# Proteins covalently captured by the alkyne probe WEL028 in FES S700C knock-in human HL-60 cells during PMA-induced macrophage differentiation

WEL028 is an alkyne-tagged covalent kinase probe with an acrylamide warhead. It was designed to react with a cysteine introduced by CRISPR/Cas9 into the ATP pocket of the endogenous tyrosine kinase FES (S700C, just before the DFG motif) in HL-60 cells. The knock-in cells were differentiated towards macrophages with PMA for 48 h with 1 µM WEL028 or DMSO vehicle. Labelled proteins were then clicked to biotin-azide, enriched on streptavidin and compared with vehicle pull-downs.

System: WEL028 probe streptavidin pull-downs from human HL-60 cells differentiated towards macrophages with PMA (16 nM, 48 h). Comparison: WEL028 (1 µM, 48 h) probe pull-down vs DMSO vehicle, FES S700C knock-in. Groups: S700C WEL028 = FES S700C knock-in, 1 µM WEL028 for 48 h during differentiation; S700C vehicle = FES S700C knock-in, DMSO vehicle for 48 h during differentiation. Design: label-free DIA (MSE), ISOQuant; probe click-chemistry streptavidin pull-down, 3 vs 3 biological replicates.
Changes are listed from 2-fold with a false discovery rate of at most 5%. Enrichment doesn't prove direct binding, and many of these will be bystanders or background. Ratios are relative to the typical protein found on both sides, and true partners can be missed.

Of 261 proteins compared, 126 were enriched.

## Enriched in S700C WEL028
{"gene_name": "P4HB", "protein_id": "P07237", "description": "Protein disulfide-isomerase", "fold_change": "49-fold", "same_direction_in": "3/3", "q": "1e-06"}
{"gene_name": "VDAC2", "protein_id": "P45880", "description": "Non-selective voltage-gated ion channel VDAC2", "fold_change": "41-fold", "same_direction_in": "3/3", "q": "1e-06"}
{"gene_name": "RTN3", "protein_id": "O95197", "description": "Reticulon-3", "fold_change": "13-fold", "same_direction_in": "3/3", "q": "9e-05"}
{"gene_name": "VDAC3", "protein_id": "Q9Y277", "description": "Non-selective voltage-gated ion channel VDAC3", "fold_change": "13-fold", "same_direction_in": "3/3", "q": "1e-05"}
{"gene_name": "CORO1A", "protein_id": "P31146", "description": "Coronin-1A", "fold_change": "4.6-fold", "same_direction_in": "3/3", "q": "4e-06"}
{"gene_name": "FES", "protein_id": "P07332", "description": "Tyrosine-protein kinase Fes/Fps", "fold_change": "4.5-fold", "same_direction_in": "3/3", "q": "2e-06"}
{"gene_name": "SYNCRIP", "protein_id": "O60506", "description": "Heterogeneous nuclear ribonucleoprotein Q", "fold_change": "3.8-fold", "same_direction_in": "3/3", "q": "9e-06"}
{"gene_name": "RTN4", "protein_id": "Q9NQC3", "description": "Reticulon-4", "fold_change": "3.7-fold", "same_direction_in": "3/3", "q": 0.0006}
{"gene_name": "HSPA8", "protein_id": "P11142", "description": "Heat shock cognate 71 kDa protein", "fold_change": "3.6-fold", "same_direction_in": "3/3", "q": 0.02}
{"gene_name": "TUBA1C", "protein_id": "Q9BQE3", "description": "Tubulin alpha-1C chain", "fold_change": "3.5-fold", "same_direction_in": "3/3", "q": "4e-06"}
{"gene_name": "LCP1", "protein_id": "P13796", "description": "Plastin-2", "fold_change": "3.4-fold", "same_direction_in": "3/3", "q": "1e-05"}
{"gene_name": "CANX", "protein_id": "P27824", "description": "Calnexin", "fold_change": "3.2-fold", "same_direction_in": "3/3", "q": "8e-05"}
{"gene_name": "LDHA", "protein_id": "P00338", "description": "L-lactate dehydrogenase A chain", "fold_change": "3.1-fold", "same_direction_in": "3/3", "q": "1e-05"}
{"gene_name": "SLC25A3", "protein_id": "Q00325", "description": "Solute carrier family 25 member 3", "fold_change": "3.1-fold", "same_direction_in": "3/3", "q": 0.0007}
{"gene_name": "AHCY", "protein_id": "P23526", "description": "Adenosylhomocysteinase", "fold_change": "3.1-fold", "same_direction_in": "3/3", "q": "4e-06"}
{"gene_name": "MTCH2", "protein_id": "Q9Y6C9", "description": "Mitochondrial carrier homolog 2", "fold_change": "2.8-fold", "same_direction_in": "3/3", "q": 0.0002}
{"gene_name": "LDHB", "protein_id": "P07195", "description": "L-lactate dehydrogenase B chain", "fold_change": "2.6-fold", "same_direction_in": "3/3", "q": "2e-05"}
{"gene_name": "TKT", "protein_id": "P29401", "description": "Transketolase", "fold_change": "2.4-fold", "same_direction_in": "3/3", "q": 0.0002}
{"gene_name": "TUBA4A", "protein_id": "P68366", "description": "Tubulin alpha-4A chain", "fold_change": "2.4-fold", "same_direction_in": "3/3", "q": "3e-05"}
{"gene_name": "SLC25A5", "protein_id": "P05141", "description": "ADP/ATP translocase 2", "fold_change": "2.3-fold", "same_direction_in": "3/3", "q": 0.0006}
{"gene_name": "RAN", "protein_id": "P62826", "description": "GTP-binding nuclear protein Ran", "fold_change": "2.2-fold", "same_direction_in": "3/3", "q": "5e-05"}
{"gene_name": "UBA52", "protein_id": "P62987", "description": "Ubiquitin-ribosomal protein eL40 fusion protein", "fold_change": "2.1-fold", "same_direction_in": "3/3", "q": "8e-05"}
{"gene_name": "HNRNPR", "protein_id": "O43390", "description": "Heterogeneous nuclear ribonucleoprotein R", "fold_change": "2.1-fold", "same_direction_in": "3/3", "q": "7e-05"}
{"gene_name": "HSP90AA1", "protein_id": "P07900", "description": "Heat shock protein HSP 90-alpha", "fold_change": "2-fold", "same_direction_in": "3/3", "q": 0.0001}

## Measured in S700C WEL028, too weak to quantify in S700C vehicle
{"gene": "NT5DC1", "protein_id": "Q5TFE4", "description": "5'-nucleotidase domain-containing protein 1", "replicates_detected": "3/3"}
{"gene": "FABP5", "protein_id": "Q01469", "description": "Fatty acid-binding protein 5", "replicates_detected": "3/3"}
{"gene": "MAPK1", "protein_id": "P28482", "description": "Mitogen-activated protein kinase 1", "replicates_detected": "3/3"}
{"gene": "MAP2K2", "protein_id": "P36507", "description": "Dual specificity mitogen-activated protein kinase kinase 2", "replicates_detected": "3/3"}
{"gene": "TXNDC12", "protein_id": "O95881", "description": "Thioredoxin domain-containing protein 12", "replicates_detected": "3/3"}
{"gene": "PSMB8", "protein_id": "P28062", "description": "Proteasome subunit beta type-8", "replicates_detected": "3/3"}
{"gene": "MAP2K1", "protein_id": "Q02750", "description": "Dual specificity mitogen-activated protein kinase kinase 1", "replicates_detected": "3/3"}
{"gene": "GSTO1", "protein_id": "P78417", "description": "Glutathione S-transferase omega-1", "replicates_detected": "3/3"}
{"gene": "GAK", "protein_id": "O14976", "description": "Cyclin-G-associated kinase", "replicates_detected": "3/3"}
{"gene": "PTGES2", "protein_id": "Q9H7Z7", "description": "Prostaglandin E synthase 2", "replicates_detected": "3/3"}
{"gene": "XPO1", "protein_id": "O14980", "description": "Exportin-1", "replicates_detected": "3/3"}
{"gene": "TMX1", "protein_id": "Q9H3N1", "description": "Thioredoxin-related transmembrane protein 1", "replicates_detected": "3/3"}
{"gene": "GLO1", "protein_id": "Q04760", "description": "Lactoylglutathione lyase", "replicates_detected": "3/3"}
{"gene": "PCBP1", "protein_id": "Q15365", "description": "Poly(rC)-binding protein 1", "replicates_detected": "3/3"}
{"gene": "PIBF1", "protein_id": "Q8WXW3", "description": "Progesterone-induced-blocking factor 1", "replicates_detected": "3/3"}
{"gene": "KHSRP", "protein_id": "Q92945", "description": "Far upstream element-binding protein 2", "replicates_detected": "3/3"}
{"gene": "HMOX2", "protein_id": "P30519", "description": "Heme oxygenase 2", "replicates_detected": "3/3"}
{"gene": "TSPO", "protein_id": "P30536", "description": "Translocator protein", "replicates_detected": "3/3"}
{"gene": "PHGDH", "protein_id": "O43175", "description": "D-3-phosphoglycerate dehydrogenase", "replicates_detected": "3/3"}
{"gene": "PRDX2", "protein_id": "P32119", "description": "Peroxiredoxin-2", "replicates_detected": "3/3"}
{"gene": "CTSC", "protein_id": "P53634", "description": "Dipeptidyl peptidase 1", "replicates_detected": "3/3"}
{"gene": "ADK", "protein_id": "P55263", "description": "Adenosine kinase", "replicates_detected": "3/3"}
{"gene": "REEP5", "protein_id": "Q00765", "description": "Receptor expression-enhancing protein 5", "replicates_detected": "3/3"}
{"gene": "HDHD3", "protein_id": "Q9BSH5", "description": "Haloacid dehalogenase-like hydrolase domain-containing protein 3", "replicates_detected": "3/3"}
{"gene": "IMPDH2", "protein_id": "P12268", "description": "Inosine-5'-monophosphate dehydrogenase 2", "replicates_detected": "3/3"}
{"gene": "HNRNPF", "protein_id": "P52597", "description": "Heterogeneous nuclear ribonucleoprotein F", "replicates_detected": "3/3"}
{"gene": "PFKL", "protein_id": "P17858", "description": "ATP-dependent 6-phosphofructokinase, liver type", "replicates_detected": "3/3"}
{"gene": "TXN", "protein_id": "P10599", "description": "Thioredoxin", "replicates_detected": "3/3"}
{"gene": "MAPK3", "protein_id": "P27361", "description": "Mitogen-activated protein kinase 3", "replicates_detected": "3/3"}
{"gene": "TBXAS1", "protein_id": "P24557", "description": "Thromboxane-A synthase", "replicates_detected": "3/3"}
{"gene": "VDAC1", "protein_id": "P21796", "description": "Non-selective voltage-gated ion channel VDAC1", "replicates_detected": "3/3"}
{"gene": "CEPT1", "protein_id": "Q9Y6K0", "description": "Choline/ethanolaminephosphotransferase 1", "replicates_detected": "3/3"}
{"gene": "ALOX5AP", "protein_id": "P20292", "description": "Arachidonate 5-lipoxygenase-activating protein", "replicates_detected": "3/3"}
{"gene": "GLOD4", "protein_id": "Q9HC38", "description": "Glyoxalase domain-containing protein 4", "replicates_detected": "3/3"}
{"gene": "MGST3", "protein_id": "O14880", "description": "Glutathione S-transferase 3, mitochondrial", "replicates_detected": "3/3"}
{"gene": "PFKP", "protein_id": "Q01813", "description": "ATP-dependent 6-phosphofructokinase, platelet type", "replicates_detected": "3/3"}
{"gene": "OCIAD1", "protein_id": "Q9NX40", "description": "OCIA domain-containing protein 1", "replicates_detected": "3/3"}
{"gene": "GCLC", "protein_id": "P48506", "description": "Glutamate--cysteine ligase catalytic subunit", "replicates_detected": "3/3"}
{"gene": "TECR", "protein_id": "Q9NZ01", "description": "Very-long-chain enoyl-CoA reductase", "replicates_detected": "3/3"}
{"gene": "PTBP1", "protein_id": "P26599", "description": "Polypyrimidine tract-binding protein 1", "replicates_detected": "3/3"}
{"gene": "PCBP2", "protein_id": "Q15366", "description": "Poly(rC)-binding protein 2", "replicates_detected": "3/3"}
{"gene": "RUSF1", "protein_id": "Q96GQ5", "description": "RUS family member 1", "replicates_detected": "3/3"}
{"gene": "SEC61A1", "protein_id": "P61619", "description": "Protein transport protein Sec61 subunit alpha isoform 1", "replicates_detected": "3/3"}
{"gene": "ACLY", "protein_id": "P53396", "description": "ATP-citrate synthase", "replicates_detected": "3/3"}
{"gene": "ALG11", "protein_id": "Q2TAA5", "description": "GDP-Man:Man(3)GlcNAc(2)-PP-Dol alpha-1,2-mannosyltransferase", "replicates_detected": "3/3"}
{"gene": "KHDRBS1", "protein_id": "Q07666", "description": "KH domain-containing, RNA-binding, signal transduction-associated protein 1", "replicates_detected": "3/3"}
{"gene": "LGALS1", "protein_id": "P09382", "description": "Galectin-1", "replicates_detected": "3/3"}
{"gene": "NUDC", "protein_id": "Q9Y266", "description": "Nuclear migration protein nudC", "replicates_detected": "3/3"}
{"gene": "RPN1", "protein_id": "P04843", "description": "Dolichyl-diphosphooligosaccharide--protein glycosyltransferase subunit 1", "replicates_detected": "3/3"}
{"gene": "TXNDC5", "protein_id": "Q8NBS9", "description": "Thioredoxin domain-containing protein 5", "replicates_detected": "3/3"}
{"gene": "PRMT1", "protein_id": "Q99873", "description": "Protein arginine N-methyltransferase 1", "replicates_detected": "3/3"}
{"gene": "IDE", "protein_id": "P14735", "description": "Insulin-degrading enzyme", "replicates_detected": "3/3"}
{"gene": "FLAD1", "protein_id": "Q8NFF5", "description": "FAD synthase", "replicates_detected": "3/3"}
{"gene": "HARS1", "protein_id": "P12081", "description": "Histidine--tRNA ligase, cytoplasmic", "replicates_detected": "3/3"}
{"gene": "GNB2", "protein_id": "P62879", "description": "Guanine nucleotide-binding protein G(I)/G(S)/G(T) subunit beta-2", "replicates_detected": "3/3"}
{"gene": "HSDL1", "protein_id": "Q3SXM5", "description": "Inactive hydroxysteroid dehydrogenase-like protein 1", "replicates_detected": "3/3"}
{"gene": "CTSS", "protein_id": "P25774", "description": "Cathepsin S", "replicates_detected": "3/3"}
{"gene": "CPT1A", "protein_id": "P50416", "description": "Carnitine O-palmitoyltransferase 1, liver isoform", "replicates_detected": "3/3"}
{"gene": "GNPAT", "protein_id": "O15228", "description": "Dihydroxyacetone phosphate acyltransferase", "replicates_detected": "3/3"}
{"gene": "TXNL1", "protein_id": "O43396", "description": "Thioredoxin-like protein 1", "replicates_detected": "3/3"}
{"gene": "NCEH1", "protein_id": "Q6PIU2", "description": "Neutral cholesterol ester hydrolase 1", "replicates_detected": "3/3"}
{"gene": "TPM3", "protein_id": "P06753", "description": "Tropomyosin alpha-3 chain", "replicates_detected": "3/3"}
{"gene": "LPCAT2", "protein_id": "Q7L5N7", "description": "Lysophosphatidylcholine acyltransferase 2", "replicates_detected": "3/3"}
{"gene": "AIG1", "protein_id": "Q9NVV5", "description": "Androgen-induced gene 1 protein", "replicates_detected": "3/3"}
{"gene": "RPN2", "protein_id": "P04844", "description": "Dolichyl-diphosphooligosaccharide--protein glycosyltransferase subunit 2", "replicates_detected": "3/3"}
{"gene": "ADPGK", "protein_id": "Q9BRR6", "description": "ADP-dependent glucokinase", "replicates_detected": "3/3"}
{"gene": "NIT2", "protein_id": "Q9NQR4", "description": "Omega-amidase NIT2", "replicates_detected": "3/3"}
{"gene": "COPS4", "protein_id": "Q9BT78", "description": "COP9 signalosome complex subunit 4", "replicates_detected": "3/3"}
{"gene": "KPNB1", "protein_id": "Q14974", "description": "Importin subunit beta-1", "replicates_detected": "3/3"}
{"gene": "AGPAT5", "protein_id": "Q9NUQ2", "description": "1-acyl-sn-glycerol-3-phosphate acyltransferase epsilon", "replicates_detected": "3/3"}
{"gene": "SFXN1", "protein_id": "Q9H9B4", "description": "Sideroflexin-1", "replicates_detected": "3/3"}
{"gene": "PRDX6", "protein_id": "P30041", "description": "Peroxiredoxin-6", "replicates_detected": "3/3"}
{"gene": "PSMD14", "protein_id": "O00487", "description": "26S proteasome non-ATPase regulatory subunit 14", "replicates_detected": "3/3"}
{"gene": "KEAP1", "protein_id": "Q14145", "description": "Kelch-like ECH-associated protein 1", "replicates_detected": "3/3"}
{"gene": "TOMM40", "protein_id": "O96008", "description": "Mitochondrial import receptor subunit TOM40 homolog", "replicates_detected": "3/3"}
{"gene": "SEC63", "protein_id": "Q9UGP8", "description": "Translocation protein SEC63 homolog", "replicates_detected": "3/3"}
{"gene": "LBR", "protein_id": "Q14739", "description": "Delta(14)-sterol reductase LBR", "replicates_detected": "3/3"}
{"gene": "NR3C1", "protein_id": "P04150", "description": "Glucocorticoid receptor", "replicates_detected": "3/3"}
{"gene": "DERL1", "protein_id": "Q9BUN8", "description": "Derlin-1", "replicates_detected": "3/3"}
{"gene": "PRAF2", "protein_id": "O60831", "description": "PRA1 family protein 2", "replicates_detected": "3/3"}
{"gene": "RARS1", "protein_id": "P54136", "description": "Arginine--tRNA ligase, cytoplasmic", "replicates_detected": "3/3"}
{"gene": "PRDX3", "protein_id": "P30048", "description": "Thioredoxin-dependent peroxide reductase, mitochondrial", "replicates_detected": "3/3"}
{"gene": "MCM2", "protein_id": "P49736", "description": "DNA replication licensing factor MCM2", "replicates_detected": "3/3"}
{"gene": "CAD", "protein_id": "P27708", "description": "Multifunctional protein CAD", "replicates_detected": "3/3"}
{"gene": "TMPO", "protein_id": "P42166", "description": "Lamina-associated polypeptide 2, isoform alpha", "replicates_detected": "3/3"}
{"gene": "PAICS", "protein_id": "P22234", "description": "Bifunctional phosphoribosylaminoimidazole carboxylase/phosphoribosylaminoimidazole succinocarboxamide synthetase", "replicates_detected": "3/3"}
{"gene": "LRRC59", "protein_id": "Q96AG4", "description": "Leucine-rich repeat-containing protein 59", "replicates_detected": "3/3"}
{"gene": "PGLS", "protein_id": "O95336", "description": "6-phosphogluconolactonase", "replicates_detected": "3/3"}
{"gene": "CAPZB", "protein_id": "P47756", "description": "F-actin-capping protein subunit beta", "replicates_detected": "3/3"}
{"gene": "BCCIP", "protein_id": "Q9P287", "description": "BRCA2 and CDKN1A-interacting protein", "replicates_detected": "3/3"}
{"gene": "PSME1", "protein_id": "Q06323", "description": "Proteasome activator complex subunit 1", "replicates_detected": "3/3"}
{"gene": "TMED1", "protein_id": "Q13445", "description": "Transmembrane emp24 domain-containing protein 1", "replicates_detected": "3/3"}
{"gene": "SEC62", "protein_id": "Q99442", "description": "Translocation protein SEC62", "replicates_detected": "3/3"}
{"gene": "NUDT8", "protein_id": "Q8WV74", "description": "Mitochondrial coenzyme A diphosphatase NUDT8", "replicates_detected": "3/3"}
{"gene": "CPPED1", "protein_id": "Q9BRF8", "description": "Serine/threonine-protein phosphatase CPPED1", "replicates_detected": "3/3"}
{"gene": "ESD", "protein_id": "P10768", "description": "S-formylglutathione hydrolase", "replicates_detected": "3/3"}
{"gene": "FAM98B", "protein_id": "Q52LJ0", "description": "Protein FAM98B", "replicates_detected": "3/3"}
{"gene": "ESYT2", "protein_id": "A0FGR8", "description": "Extended synaptotagmin-2", "replicates_detected": "3/3"}
{"gene": "MYL6", "protein_id": "P60660", "description": "Myosin light polypeptide 6", "replicates_detected": "3/3"}
{"gene": "SMN1", "protein_id": "Q16637", "description": "Survival motor neuron protein", "replicates_detected": "3/3"}
{"gene": "AIP", "protein_id": "O00170", "description": "AH receptor-interacting protein", "replicates_detected": "3/3"}
{"gene": "HARS2", "protein_id": "P49590", "description": "Histidine--tRNA ligase, mitochondrial", "replicates_detected": "3/3"}

FES is strongly enriched here, as expected from its engineered cysteine. The probe also captures MAPK1, MAP2K1, MAP2K2 and GAK, along with many non-kinase proteins, including protein disulfide-isomerase, VDAC2 and VDAC3, reticulons and calnexin. This reflects broad cysteine labelling at this high dose and long exposure. The knock-in cells are a single edited clone.